== PC O-37:1 ==

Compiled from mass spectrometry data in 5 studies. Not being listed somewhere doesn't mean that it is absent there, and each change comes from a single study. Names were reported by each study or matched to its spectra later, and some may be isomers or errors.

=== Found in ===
• bulb (Allium sativum) — 1 study
• MIA PaCa-2 cells (Homo sapiens) — 1 study
• blood plasma (Homo sapiens) — 1 study
• adrenal gland (Mus musculus) — 1 study
• small intestine (Mus musculus) — 1 study
• testis (Mus musculus) — 1 study
• lung (Mus musculus) — 1 study
• fruit (Solanum lycopersicum) — 1 study